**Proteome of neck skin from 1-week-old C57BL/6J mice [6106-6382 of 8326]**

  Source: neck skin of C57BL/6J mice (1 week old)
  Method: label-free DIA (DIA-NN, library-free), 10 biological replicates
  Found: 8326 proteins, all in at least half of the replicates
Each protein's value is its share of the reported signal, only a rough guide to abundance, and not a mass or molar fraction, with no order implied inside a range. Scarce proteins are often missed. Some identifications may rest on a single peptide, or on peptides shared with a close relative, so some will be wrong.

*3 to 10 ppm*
2410002F23Rik (RIKEN cDNA 2410002F23 gene) [Q3TE80]; Aadacl4 (Arylacetamide deacetylase-like 4) [B1AVU5]; Acad12 (Acyl-Coenzyme A dehydrogenase family, member 12) [D3Z7X0]; Adat2 (tRNA-specific adenosine deaminase 2) [Q6P6J0]; Angel2 (Protein angel homolog 2) [Q8K1C0]; Ank1 (Ankyrin-1) [Q02357]; Ankrd22 (Ankyrin repeat domain-containing protein 22) [Q9D3J5]; Ap1s2 (AP-1 complex subunit sigma-2) [Q9DB50]; Apoc3 (Apolipoprotein C-III) [P33622]; Apod (Apolipoprotein D) [P51910]; Arhgap23 (Rho GTPase-activating protein 23) [Q69ZH9]; Arhgap24 (Rho GTPase-activating protein 24) [Q8C4V1]; Armcx3 (Armadillo repeat-containing X-linked protein 3) [Q8BHS6]; Arsb (Arylsulfatase B) [P50429]; Atg101 (Autophagy-related protein 101) [Q9D8Z6]; Atg9a (Autophagy-related protein 9A) [Q68FE2]; Atp13a4 (Probable cation-transporting ATPase 13A4) [Q5XF90]; Atp6v1c2 (V-type proton ATPase subunit C 2) [Q99L60]; Aurkb (Aurora kinase B) [O70126]; Avl9 (Late secretory pathway protein AVL9 homolog) [Q80U56]; Awat2 (Acyl-CoA wax alcohol acyltransferase 2) [Q6E1M8]; Azgp1 (Zinc-alpha-2-glycoprotein) [Q64726]; B3galt6 (Beta-1,3-galactosyltransferase 6) [Q91Z92]; Bcap29 (B-cell receptor-associated protein 29) [Q61334]; Bcr (Breakpoint cluster region protein) [Q6PAJ1]; Bmp2k (BMP-2-inducible protein kinase) [Q91Z96]; Brap (BRCA1-associated protein) [Q99MP8]; Brd1 (Bromodomain-containing protein 1) [G5E8P1]; Cant1 (Soluble calcium-activated nucleotidase 1) [Q8VCF1].
Card19 (Caspase recruitment domain-containing protein 19) [Q9D1I2]; Ccdc102a (Coiled-coil domain-containing protein 102A) [Q3TMW1]; Ccdc186 (Coiled-coil domain-containing protein 186) [Q8C9S4]; Cdkal1 (Threonylcarbamoyladenosine tRNA methylthiotransferase) [Q91WE6]; Cdkn1c (Cyclin-dependent kinase inhibitor 1C) [P49919]; Cebpzos (Protein CEBPZOS) [Q8BTE5]; Cers3 (Ceramide synthase 3) [Q1A3B0]; Chmp6 (Charged multivesicular body protein 6) [P0C0A3]; Chn1 (N-chimaerin) [Q91V57]; Chrac1 (Chromatin accessibility complex protein 1) [Q9JKP8]; Chrna4 (Neuronal acetylcholine receptor subunit alpha-4) [O70174]; Clcn7 (H(+)/Cl(-) exchange transporter 7) [O70496]; Cops7b (COP9 signalosome complex subunit 7b) [Q8BV13]; Coq3 (Ubiquinone biosynthesis O-methyltransferase, mitochondrial) [Q8BMS4]; Coq4 (Ubiquinone biosynthesis protein COQ4 homolog, mitochondrial) [Q8BGB8]; Coq5 (2-methoxy-6-polyprenyl-1,4-benzoquinol methylase, mitochondrial) [Q9CXI0]; Cptp (Ceramide-1-phosphate transfer protein) [Q8BS40]; Cript (Cysteine-rich PDZ-binding protein) [O70333]; Csn1s2a (Alpha-S2-casein-like A) [Q02862]; Cyp2b19 (Cytochrome P450 2B19) [O55071]; Cyp39a1 (24-hydroxycholesterol 7-alpha-hydroxylase) [Q9JKJ9]; Cyp4f14 (Leukotriene-B4 omega-hydroxylase 3) [Q9EP75]; Cyp4f16 (Cytochrome P450 CYP4F16) [Q99N17]; Dagla (Diacylglycerol lipase-alpha) [Q6WQJ1]; Dcaf11 (DDB1- and CUL4-associated factor 11) [Q91VU6]; Dcun1d3 (DCN1-like protein 3) [Q8K0V2]; Dcun1d4 (DCN1-like protein 4) [Q8CCA0]; Ddr2 (Discoidin domain-containing receptor 2) [Q62371]; Ddx52 (Probable ATP-dependent RNA helicase DDX52) [Q8K301].
Def6 (Differentially expressed in FDCP 6) [Q8C2K1]; Derpc (Decreased expression in renal and prostate cancer protein) [P0CG14]; Dhx8 (ATP-dependent RNA helicase DHX8) [A2A4P0]; Dmpk (Myotonin-protein kinase) [P54265]; Dock5 (Dedicator of cytokinesis protein 5) [B2RY04]; Dph5 (Diphthine methyl ester synthase) [Q9CWQ0]; E2f4 (Transcription factor E2F4) [Q8R0K9]; Ednrb (Endothelin receptor type B) [P48302]; Ehbp1 (EH domain-binding protein 1) [Q69ZW3]; Eif4ebp1 (Eukaryotic translation initiation factor 4E-binding protein 1) [Q60876]; Ell (RNA polymerase II elongation factor ELL) [O08856]; Elp4 (Elongator complex protein 4) [Q9ER73]; Elp5 (Elongator complex protein 5) [Q99L85]; Epb41l4b (Band 4.1-like protein 4B) [Q9JMC8]; Epg5 (Ectopic P granules protein 5 homolog) [Q80TA9]; Ephb4 (Ephrin type-B receptor 4) [P54761]; Fahd2a (Oxaloacetate tautomerase Fahd2a, mitochondrial) [Q3TC72]; Fbxo38 (F-box only protein 38) [Q8BMI0]; Fbxo4 (F-box only protein 4) [Q8CHQ0]; Fbxo45 (F-box/SPRY domain-containing protein 1) [Q8K3B1]; Fbxw8 (F-box/WD repeat-containing protein 8) [Q8BIA4]; Fchsd1 (F-BAR and double SH3 domains protein 1) [Q6PFY1]; Fiz1 (Flt3-interacting zinc finger protein 1) [Q9WTJ4]; Flrt2 (Leucine-rich repeat transmembrane protein FLRT2) [Q8BLU0]; Fmnl1 (Formin-like protein 1) [Q9JL26]; Fndc3a (Fibronectin type-III domain-containing protein 3A) [Q8BX90]; Foxc1 (Forkhead box protein C1) [Q61572]; Fzd6 (Frizzled-6) [Q61089]; Gap43 (Neuromodulin) [P06837].
Gemin6 (Gem-associated protein 6) [Q9CX53]; Gins4 (DNA replication complex GINS protein SLD5) [Q99LZ3]; Gm5849 (Predicted gene 5849) [J3QPE5]; Gmeb1 (Glucocorticoid modulatory element-binding protein 1) [Q9JL60]; Golph3l (Golgi phosphoprotein 3-like) [Q8R088]; Gps2 (G protein pathway suppressor 2) [Q921N8]; Gramd2b (GRAM domain-containing protein 2B) [Q6PEM6]; Grik2 (Glutamate receptor ionotropic, kainate 2) [P39087]; Gskip (GSK3B-interacting protein) [Q8BGR8]; Gtf2h2 (General transcription factor IIH subunit 2) [Q9JIB4]; Guf1 (Translation factor Guf1, mitochondrial) [Q8C3X4]; H2-T24 (Histocompatibility 2, T region locus 24) [F8VQG4]; Hace1 (E3 ubiquitin-protein ligase HACE1) [Q3U0D9]; Hacl1 (2-hydroxyacyl-CoA lyase 1) [Q9QXE0]; Hdac4 (Histone deacetylase 4) [Q6NZM9]; Hdac5 (Histone deacetylase 5) [Q9Z2V6]; Heatr5a (HEAT repeat-containing protein 5A) [Q5PRF0]; Hectd4 (HECT domain E3 ubiquitin protein ligase 4) [E9Q2E4]; Hemk1 (MTRF1L release factor glutamine methyltransferase) [Q921L7]; Hhla1 (HERV-H LTR-associating protein 1 homolog) [Q3TYV2]; Hirip3 (HIRA-interacting protein 3) [Q8BLH7]; Hkdc1 (Hexokinase HKDC1) [Q91W97]; Htra1 (Serine protease HTRA1) [Q9R118]; Hykk (Hydroxylysine kinase) [Q5U5V2]; Icam5 (Intercellular adhesion molecule 5) [Q60625]; Ift27 (Intraflagellar transport protein 27 homolog) [Q9D0P8]; Ighv14-2 (Immunoglobulin heavy variable 14-2) [A0A075B5R7]; Igkv6-32 (Immunoglobulin kappa variable 6-32) [A0A140T8N9]; Il18 (Interleukin-18) [P70380].
Il36b (Interleukin-36 beta) [Q9D6Z6]; Inppl1 (Phosphatidylinositol 3,4,5-trisphosphate 5-phosphatase 2) [Q6P549]; Irgm1 (Immunity-related GTPase family M protein 1) [Q60766]; Itgam (Integrin alpha-M) [P05555]; Itpkc (Inositol-trisphosphate 3-kinase C) [Q7TS72]; Itpr2 (Inositol 1,4,5-trisphosphate-gated calcium channel ITPR2) [Q9Z329]; Itprip (Inositol 1,4,5-trisphosphate receptor-interacting protein) [Q3TNL8]; Kalrn (Kalirin) [A2CG49]; Kat7 (Histone acetyltransferase KAT7) [Q5SVQ0]; Kcmf1 (E3 ubiquitin-protein ligase KCMF1) [Q80UY2]; Khdrbs3 (KH domain-containing, RNA-binding, signal transduction-associated protein 3) [Q9R226]; Kiaa0319l (Dyslexia-associated protein KIAA0319-like protein) [Q8K135]; Kin (DNA/RNA-binding protein KIN17) [Q8K339]; Klf13 (Krueppel-like factor 13) [Q9JJZ6]; Klf3 (Krueppel-like factor 3) [Q60980]; Klhl9 (Kelch-like protein 9) [Q6ZPT1]; Klk9 (Kallikrein f) [Q32M27]; Krt42 (Keratin, type I cytoskeletal 42) [Q6IFX2]; Lats1 (Serine/threonine-protein kinase LATS1) [Q8BYR2]; Ldlr (Low-density lipoprotein receptor) [P35951]; Lmod2 (Leiomodin-2) [Q3UHZ5]; Macc1 (Metastasis-associated in colon cancer 1) [E9PXX8]; Man1b1 (Endoplasmic reticulum mannosyl-oligosaccharide 1,2-alpha-mannosidase) [A2AJ15]; Map3k7 (Mitogen-activated protein kinase kinase kinase 7) [Q62073]; Mapk8 (Mitogen-activated protein kinase 8) [Q91Y86]; Mark4 (MAP/microtubule affinity-regulating kinase 4) [Q8CIP4]; Mcrip2 (MAPK regulated corepressor interacting protein 2) [Q9CQB2]; Meak7 (MTOR-associated protein MEAK7) [Q8K0P3]; Med29 (Mediator of RNA polymerase II transcription subunit 29) [Q9DB91].
Mef2d (Myocyte-specific enhancer factor 2D) [Q63943]; Mepce (7SK snRNA methylphosphate capping enzyme) [Q8K3A9]; Mettl27 (Methyltransferase-like 27) [Q8BGM4]; Mideas (Mitotic deacetylase-associated SANT domain protein) [E9Q2I4]; Mlst8 (Target of rapamycin complex subunit LST8) [Q9DCJ1]; Mmrn2 (Multimerin-2) [A6H6E2]; Morc3 (MORC family CW-type zinc finger protein 3) [F7BJB9]; Mroh1 (Maestro heat-like repeat-containing protein family member 1) [E0CZ22]; Mtmr12 (Myotubularin-related protein 12) [Q80TA6]; Mtres1 (Mitochondrial transcription rescue factor 1) [Q9CQF4]; Myorg (Myogenesis-regulating glycosidase) [Q69ZQ1]; Naa16 (N-alpha-acetyltransferase 16, NatA auxiliary subunit) [Q9DBB4]; Ncapg2 (Condensin-2 complex subunit G2) [Q6DFV1]; Nherf2 (Na(+)/H(+) exchange regulatory cofactor NHE-RF2) [Q9JHL1]; Nipal4 (Magnesium transporter NIPA4) [Q8BZF2]; Nme7 (Nucleoside diphosphate kinase homolog 7) [Q9QXL8]; Nmt2 (Glycylpeptide N-tetradecanoyltransferase 2) [O70311]; Nr2c2ap (Nuclear receptor 2C2-associated protein) [Q3TV70]; Nr2f2 (COUP transcription factor 2) [P43135]; Nsmce2 (E3 SUMO-protein ligase NSE2) [Q91VT1]; Nudt17 (m7GpppN-mRNA hydrolase NUDT17) [Q9CWD3]; Oard1 (ADP-ribose glycohydrolase OARD1) [Q8R5F3]; Ophn1 (Oligophrenin-1) [Q99J31]; Ormdl1 (ORM1-like protein 1) [Q921I0]; Palm3 (Paralemmin-3) [A2TJV2]; Pam (Peptidyl-glycine alpha-amidating monooxygenase) [P97467]; Pank2 (Pantothenate kinase 2, mitochondrial) [Q7M753]; Pcmtd2 (Protein-L-isoaspartate O-methyltransferase domain-containing protein 2) [Q8BHD8]; Pdp2 ([Pyruvate dehydrogenase [acetyl-transferring]]-phosphatase 2, mitochondrial) [Q504M2].
Pdzrn3 (E3 ubiquitin-protein ligase PDZRN3) [Q69ZS0]; Pfkfb4 (6-phosphofructo-2-kinase/fructose-2,6-bisphosphatase 4) [Q6DTY7]; Phf3 (PHD finger protein 3) [B2RQG2]; Phf6 (PHD finger protein 6) [Q9D4J7]; Plekhf1 (Pleckstrin homology domain-containing family F member 1) [Q3TB82]; Pold4 (DNA polymerase delta subunit 4) [Q9CWP8]; Polr1d (DNA-directed RNA polymerases I and III subunit RPAC2) [P97304]; Polr1e (DNA-directed RNA polymerase I subunit RPA49) [Q8K202]; Pom121 (Nuclear envelope pore membrane protein POM 121) [Q8K3Z9]; Ppp1r3d (Protein phosphatase 1 regulatory subunit) [A2AJW4]; Ppp2r5b (Serine/threonine-protein phosphatase 2A 56 kDa regulatory subunit beta isoform) [Q6PD28]; Prkdc (DNA-dependent protein kinase catalytic subunit) [P97313]; Prkg1 (cGMP-dependent protein kinase 1) [P0C605]; Psmg3 (Proteasome assembly chaperone 3) [Q9CZH3]; Ptpn14 (Tyrosine-protein phosphatase non-receptor type 14) [Q62130]; Ptpn21 (Tyrosine-protein phosphatase non-receptor type 21) [Q62136]; Ptprg (Receptor-type tyrosine-protein phosphatase gamma) [Q05909]; Q80WR5 (UPF0688 protein C1orf174 homolog); Q80X32 (UPF0461 protein C5orf24 homolog); Q91WE4 (UPF0729 protein C18orf32 homolog); Q9CRW3 (UPF0538 protein C2orf76 homolog); Q9CYI0 (Protein Njmu-R1); Ralgapa1 (Ral GTPase-activating protein subunit alpha-1) [Q6GYP7]; Rapgef1 (Rap guanine nucleotide exchange factor (GEF) 1) [Q3UHC1]; Rapgefl1 (Rap guanine nucleotide exchange factor-like 1) [Q68EF8]; Rdh10 (Retinol dehydrogenase 10) [Q8VCH7]; Rex1bd (Required for excision 1-B domain-containing protein) [Q9CYZ6]; Rgp1 (RAB6A-GEF complex partner protein 2) [Q8BHT7]; Rhpn2 (Rhophilin-2) [Q8BWR8].
Rilpl1 (RILP-like protein 1) [Q9JJC6]; Rnf31 (E3 ubiquitin-protein ligase RNF31) [Q924T7]; Rpap1 (RNA polymerase II-associated protein 1) [Q80TE0]; Rps6ka5 (Ribosomal protein S6 kinase alpha-5) [Q8C050]; Rtkn (Rhotekin) [Q8C6B2]; Sbf2 (Myotubularin-related protein 13) [E9PXF8]; Scara5 (Scavenger receptor class A member 5) [Q8K299]; Sdhaf2 (Succinate dehydrogenase assembly factor 2, mitochondrial) [Q8C6I2]; Senp1 (Sentrin-specific protease 1) [P59110]; Serpina9 (Serpin A9) [Q9D7D2]; Setd1a (Histone-lysine N-methyltransferase SETD1A) [E9PYH6]; Sft2d2 (Vesicle transport protein SFT2B) [Q8VD57]; Sike1 (Suppressor of IKBKE 1) [Q9CPR7]; Sin3b (Paired amphipathic helix protein Sin3b) [Q62141]; Slc12a7 (Solute carrier family 12 member 7) [Q9WVL3]; Slc26a2 (Sulfate transporter) [Q62273]; Slc35c1 (GDP-fucose transporter 1) [Q8BLX4]; Slc4a2 (Anion exchange protein 2) [P13808]; Slc7a6 (Y+L amino acid transporter 2) [Q8BGK6]; Slx9 (Ribosome biogenesis protein SLX9 homolog) [P58468]; Smarcal1 (SWI/SNF-related matrix-associated actin-dependent regulator of chromatin subfamily A-like protein 1) [Q8BJL0]; Smg1 (Serine/threonine-protein kinase SMG1) [Q8BKX6]; Smyd3 (Histone-lysine N-methyltransferase SMYD3) [Q9CWR2]; Snip1 (Smad nuclear-interacting protein 1) [Q8BIZ6]; Sorl1 (Sortilin-related receptor) [O88307]; Spats2 (Spermatogenesis-associated serine-rich protein 2) [Q8K1N4]; Sppl2a (Signal peptide peptidase-like 2A) [Q9JJF9]; Spty2d1 (Protein SPT2 homolog) [Q68FG3]; Srek1 (Splicing regulatory glutamine/lysine-rich protein 1) [Q8BZX4].
Srpx (Sushi-repeat-containing protein SRPX) [Q9R0M3]; Ssna1 (Microtubule nucleation factor SSNA1) [Q9JJ94]; Taar5 (Trace amine-associated receptor 5) [Q5QD14]; Taf5 (Transcription initiation factor TFIID subunit 5) [Q8C092]; Tap2 (Antigen peptide transporter 2) [P36371]; Tarbp2 (RISC-loading complex subunit TARBP2) [P97473]; Tbc1d4 (TBC1 domain family member 4) [Q8BYJ6]; Tbc1d9 (TBC1 domain family member 9) [Q3UYK3]; Tbck (TBC domain-containing protein kinase-like protein) [Q8BM85]; Terf2 (Telomeric repeat-binding factor 2) [O35144]; Terf2ip (Telomeric repeat-binding factor 2-interacting protein 1) [Q91VL8]; Thbs4 (Thrombospondin-4) [Q9Z1T2]; Thsd4 (Thrombospondin type-1 domain-containing protein 4) [Q3UTY6]; Timeless (Protein timeless homolog) [Q9R1X4]; Timp3 (Metalloproteinase inhibitor 3) [P39876]; Tk2 (Thymidine kinase 2, mitochondrial) [Q9R088]; Tmem192 (Transmembrane protein 192) [Q9CXT7]; Tmem201 (Transmembrane protein 201) [A2A8U2]; Tmem50a (Transmembrane protein 50A) [Q9CXL1]; Tmem59 (Transmembrane protein 59) [Q9QY73]; Tns2 (Tensin-2) [Q8CGB6]; Topbp1 (DNA topoisomerase 2-binding protein 1) [Q6ZQF0]; Trex1 (Three-prime repair exonuclease 1) [Q91XB0]; Trim3 (Tripartite motif-containing protein 3) [Q9R1R2]; Trp53i11 (Tumor protein p53-inducible protein 11) [Q4QQM4]; Tsc22d2 (TSC22 domain family protein 2) [E9Q7M2]; Txnrd2 (Thioredoxin reductase 2, mitochondrial) [Q9JLT4]; Ube2j1 (Ubiquitin-conjugating enzyme E2 J1) [Q9JJZ4]; Uhrf2 (E3 ubiquitin-protein ligase UHRF2) [Q7TMI3].
Upf3b (UPF3 regulator of nonsense transcripts homolog B (yeast)) [Q3ULL6]; Uxt (Protein UXT) [Q9WTZ0]; Vat1l (Synaptic vesicle membrane protein VAT-1 homolog-like) [Q80TB8]; Vav1 (Proto-oncogene vav) [P27870]; Vrk3 (Serine/threonine-protein kinase VRK3) [Q8K3G5]; Vsig10 (V-set and immunoglobulin domain-containing protein 10) [D3YX43]; Vwf (von Willebrand factor) [Q8CIZ8]; Wars2 (Tryptophan--tRNA ligase, mitochondrial) [Q9CYK1]; Wdr75 (WD repeat-containing protein 75) [Q3U821]; Xirp2 (Xin actin-binding repeat-containing protein 2) [Q4U4S6]; Xxylt1 (Xyloside xylosyltransferase 1) [Q3U4G3]; Ythdf2 (YTH domain-containing family protein 2) [Q91YT7]; Zfp120 (Zinc finger protein 120) [Q8BZW4]; Zftraf1 (Zinc finger TRAF-type-containing protein 1) [P0DW87]; Zmynd11 (Zinc finger MYND domain-containing protein 11) [Q8R5C8]; Znf740 (Zinc finger protein 740) [Q6NZQ6].